**Q59H39 – Signal transducer and activator of transcription in Homo sapiens**

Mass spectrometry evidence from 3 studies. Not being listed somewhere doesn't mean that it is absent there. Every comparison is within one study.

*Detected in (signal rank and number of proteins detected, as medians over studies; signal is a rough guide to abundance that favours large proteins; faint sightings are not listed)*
- craniopharyngioma; no. 1800 of 5300 (1 study)
- T24 cells; no. 2300 of 5700 (1 study)
- AML cells; no. 3300 of 5700 (1 study)